## GLYMA_07G040100 Subtilisin-like protease SBT1.4 in Glycine max [I1KHC9]

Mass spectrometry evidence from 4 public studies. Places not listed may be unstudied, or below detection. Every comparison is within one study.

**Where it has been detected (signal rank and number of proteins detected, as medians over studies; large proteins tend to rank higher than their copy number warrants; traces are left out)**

* leaf	#460 of 1800 (3 studies, 240 to 810)
* leaf (Glycine max with Tetranychus urticae)	#570 of 840 (1 study)
* root	#1900 of 5500 (1 study)